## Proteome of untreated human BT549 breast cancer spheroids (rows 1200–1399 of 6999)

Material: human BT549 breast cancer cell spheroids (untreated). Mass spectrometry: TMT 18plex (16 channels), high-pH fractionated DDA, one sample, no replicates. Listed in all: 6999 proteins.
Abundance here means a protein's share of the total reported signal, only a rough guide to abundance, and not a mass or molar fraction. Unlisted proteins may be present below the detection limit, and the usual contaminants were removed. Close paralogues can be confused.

• HEATR1 [Q9H583] | 0.018%
• GRPEL1 [Q9HAV7] | 0.018%
• OXSR1 [O95747] | 0.018%
• RUFY1 [Q96T51] | 0.018%
• CORO1A [P31146] | 0.018%
• MAGT1 [Q9H0U3] | 0.018%
• PTPN11 [Q06124] | 0.018%
• SLC39A14 [Q15043] | 0.018%
• XPNPEP1 [Q9NQW7] | 0.018%
• THUMPD1 [Q9NXG2] | 0.018%
• PRRC1 [Q96M27] | 0.018%
• PSMA5 [P28066] | 0.018%
• AHCTF1 [Q8WYP5] | 0.018%
• SWAP70 [Q9UH65] | 0.018%
• ME2 [P23368] | 0.018%
• SFN [P31947] | 0.018%
• ELMO2 [Q96JJ3] | 0.018%
• NLN [Q9BYT8] | 0.018%
• QKI [Q96PU8] | 0.018%
• GYS1 [P13807] | 0.018%
• LOXL2 [Q9Y4K0] | 0.018%
• CAPNS1 [P04632] | 0.018%
• HIBCH [Q6NVY1] | 0.018%
• ZFR [Q96KR1] | 0.018%
• SLTM [Q9NWH9] | 0.018%
• EIF3I [Q13347] | 0.018%
• NCBP2 [P52298] | 0.018%
• TPX2 [Q9ULW0] | 0.018%
• PARP14 [Q460N5] | 0.018%
• TRPS1 [Q9UHF7] | 0.018%
• BLMH [Q13867] | 0.018%
• PCMT1 [P22061] | 0.018%
• MTHFD1L [Q6UB35] | 0.018%
• PSME3 [P61289] | 0.018%
• MAN1B1 [Q9UKM7] | 0.018%
• ESD [P10768] | 0.018%
• CASK [O14936] | 0.018%
• MESD [Q14696] | 0.018%
• TBCB [Q99426] | 0.017%
• ERBIN [Q96RT1] | 0.017%
• CD47 [Q08722] | 0.017%
• PNPT1 [Q8TCS8] | 0.017%
• MDN1 [Q9NU22] | 0.017%
• HNRNPF [P52597] | 0.017%
• CTSL [P07711] | 0.017%
• PGRMC1 [O00264] | 0.017%
• DDX24 [Q9GZR7] | 0.017%
• GTF2F2 [P13984] | 0.017%
• AIMP1 [Q12904] | 0.017%
• CYRIB [Q9NUQ9] | 0.017%
• HPRT1 [P00492] | 0.017%
• CUL3 [Q13618] | 0.017%
• ABCD3 [P28288] | 0.017%
• UBA2 [Q9UBT2] | 0.017%
• PYCR2 [Q96C36] | 0.017%
• SUCLG2 [Q96I99] | 0.017%
• SYPL1 [Q16563] | 0.017%
• PPP2R5D [Q14738] | 0.017%
• EHD1 [Q9H4M9] | 0.017%
• NUP153 [P49790] | 0.017%
• CPT1A [P50416] | 0.017%
• PPME1 [Q9Y570] | 0.017%
• OTUB1 [Q96FW1] | 0.017%
• HNRNPH3 [P31942] | 0.017%
• IDE [P14735] | 0.017%
• IPO7 [O95373] | 0.017%
• USP15 [Q9Y4E8] | 0.017%
• RRAGA [Q7L523] | 0.017%
• TOMM40 [O96008] | 0.017%
• CMPK1 [P30085] | 0.017%
• CSTB [P04080] | 0.017%
• MRPS5 [P82675] | 0.017%
• STAM [Q92783] | 0.017%
• COTL1 [Q14019] | 0.017%
• WDR12 [Q9GZL7] | 0.017%
• TSN [Q15631] | 0.017%
• MTREX [P42285] | 0.017%
• H1-10 [Q92522] | 0.017%
• CPSF6 [Q16630] | 0.017%
• TMSB10 [P63313] | 0.017%
• LIG3 [P49916] | 0.017%
• IPO4 [Q8TEX9] | 0.017%
• VTA1 [Q9NP79] | 0.017%
• SH3BGRL [O75368] | 0.017%
• PLXNB2 [O15031] | 0.017%
• ARF1 [P84077] | 0.017%
• RAB3GAP2 [Q9H2M9] | 0.017%
• EXOC4 [Q96A65] | 0.017%
• MRM3 [Q9HC36] | 0.017%
• SRSF11 [Q05519] | 0.017%
• ARHGAP17 [Q68EM7] | 0.017%
• GTF3C4 [Q9UKN8] | 0.017%
• TXNL1 [O43396] | 0.017%
• GABARAP [O95166] | 0.017%
• SH3GLB1 [Q9Y371] | 0.017%
• UBE2V2 [Q15819] | 0.017%
• HERC4 [Q5GLZ8] | 0.017%
• PPP1CA [P62136] | 0.017%
• FKBP5 [Q13451] | 0.017%
• CARM1 [Q86X55] | 0.016%
• PRPSAP2 [O60256] | 0.016%
• EXOC1 [Q9NV70] | 0.016%
• GOLGA5 [Q8TBA6] | 0.016%
• SPECC1 [Q5M775] | 0.016%
• XPO5 [Q9HAV4] | 0.016%
• VPS4A [Q9UN37] | 0.016%
• PUM3 [Q15397] | 0.016%
• CHID1 [Q9BWS9] | 0.016%
• BOLA2 [Q9H3K6] | 0.016%
• NME1 [P15531] | 0.016%
• SET [Q01105] | 0.016%
• RAB8A [P61006] | 0.016%
• DDAH2 [O95865] | 0.016%
• RFC4 [P35249] | 0.016%
• MYO18A [Q92614] | 0.016%
• ABCF3 [Q9NUQ8] | 0.016%
• ARPC4 [P59998] | 0.016%
• DYNC1LI2 [O43237] | 0.016%
• XAB2 [Q9HCS7] | 0.016%
• CYP1B1 [Q16678] | 0.016%
• LARS2 [Q15031] | 0.016%
• PPP1CC [P36873] | 0.016%
• MOGS [Q13724] | 0.016%
• HLTF [Q14527] | 0.016%
• HMGB3 [O15347] | 0.016%
• RPL18A [Q02543] | 0.016%
• COPS2 [P61201] | 0.016%
• LRBA [P50851] | 0.016%
• PPA2 [Q9H2U2] | 0.016%
• FXR2 [P51116] | 0.016%
• GSR [P00390] | 0.016%
• CRK [P46108] | 0.016%
• DDX27 [Q96GQ7] | 0.016%
• ACTR1A [P61163] | 0.016%
• NUP160 [Q12769] | 0.016%
• KIF4A [O95239] | 0.016%
• GPX8 [Q8TED1] | 0.016%
• MCCC2 [Q9HCC0] | 0.016%
• CTNNBL1 [Q8WYA6] | 0.016%
• HS2ST1 [Q7LGA3] | 0.016%
• TSR1 [Q2NL82] | 0.016%
• STRAP [Q9Y3F4] | 0.016%
• DSTN [P60981] | 0.016%
• PBK [Q96KB5] | 0.016%
• PEF1 [Q9UBV8] | 0.016%
• VPS13C [Q709C8] | 0.016%
• DHX16 [O60231] | 0.016%
• CDV3 [Q9UKY7] | 0.016%
• MYO6 [Q9UM54] | 0.016%
• DIP2B [Q9P265] | 0.016%
• RRAGC [Q9HB90] | 0.016%
• INPPL1 [O15357] | 0.016%
• IMPA1 [P29218] | 0.016%
• SCYL1 [Q96KG9] | 0.016%
• TSG101 [Q99816] | 0.016%
• PFDN6 [O15212] | 0.016%
• SGTA [O43765] | 0.016%
• PEPD [P12955] | 0.016%
• PPP6R3 [Q5H9R7] | 0.016%
• ELAC2 [Q9BQ52] | 0.016%
• SYNJ2 [O15056] | 0.016%
• CAT [P04040] | 0.016%
• DOCK5 [Q9H7D0] | 0.016%
• EBNA1BP2 [Q99848] | 0.016%
• GTF3C1 [Q12789] | 0.016%
• DECR1 [Q16698] | 0.016%
• TBC1D15 [Q8TC07] | 0.016%
• TIAL1 [Q01085] | 0.016%
• RBM4 [Q9BWF3] | 0.016%
• PNP [P00491] | 0.016%
• RBM39 [Q14498] | 0.015%
• CMTR1 [Q8N1G2] | 0.015%
• HMOX2 [P30519] | 0.015%
• RPS20 [P60866] | 0.015%
• UBE2L3 [P68036] | 0.015%
• PIR [O00625] | 0.015%
• NUP188 [Q5SRE5] | 0.015%
• CDK11B [P21127] | 0.015%
• MAP2K2 [P36507] | 0.015%
• CLINT1 [Q14677] | 0.015%
• RAD21 [O60216] | 0.015%
• TXN [P10599] | 0.015%
• NIPBL [Q6KC79] | 0.015%
• RPRD1B [Q9NQG5] | 0.015%
• WDHD1 [O75717] | 0.015%
• MRPS23 [Q9Y3D9] | 0.015%
• GSTK1 [Q9Y2Q3] | 0.015%
• NPC1 [O15118] | 0.015%
• PARP4 [Q9UKK3] | 0.015%
• NCOA5 [Q9HCD5] | 0.015%
• RB1CC1 [Q8TDY2] | 0.015%
• EIF3H [O15372] | 0.015%
• PALM2AKAP2 [Q9Y2D5] | 0.015%
• U2AF2 [P26368] | 0.015%
• ATP6V0A1 [Q93050] | 0.015%
• POLR2A [P24928] | 0.015%
• NAXE [Q8NCW5] | 0.015%
• MTCH1 [Q9NZJ7] | 0.015%
• UFD1 [Q92890] | 0.015%
• MFN2 [O95140] | 0.015%